# PTBP3 (Polypyrimidine tract binding protein 3) in Sus scrofa

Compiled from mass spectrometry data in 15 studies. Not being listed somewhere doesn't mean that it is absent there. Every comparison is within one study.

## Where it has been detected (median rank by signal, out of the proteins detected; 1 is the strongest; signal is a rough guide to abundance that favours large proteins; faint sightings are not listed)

proximal colon: #460 of 3500 (1 study)
distal colon: #480 of 3200 (1 study)
duodenum: #590 of 3500 (1 study)
cecum: #620 of 3500 (1 study)
stomach pylorus: #790 of 3000 (1 study)
jejunum: #850 of 3500 (1 study)
stomach fundus: #710 of 2400 (1 study)
IPEC-J2 cells (Sus scrofa with Salmonella enterica): #680 of 2100 (1 study)
pituitary gland: #1200 of 6400 (1 study)
ileum: #900 of 3300 (1 study)
pancreatic ductal organoids: #1600 of 8300 (1 study)
peripheral blood mononuclear cells: #920 of 2800 (1 study)
IPEC-J2 cells: #810 of 2000 (1 study)
granulosa cells: #1600 of 4300 (1 study)
airway leukocytes: #1200 of 2400 (1 study)
lung lower lobe: #1500 of 3200 (1 study)
pancreas: #2100 of 6500 (2 studies, 1700 to 2500)
lung: #2200 of 6100 (1 study)
lung upper lobe: #1500 of 2900 (1 study)
kidney: #2100 of 3300 (1 study)
lung: #2600 of 4600 (1 study)
liver: #3600 of 5600 (1 study)
anterior pituitary cells: #4300 of 6400 (1 study)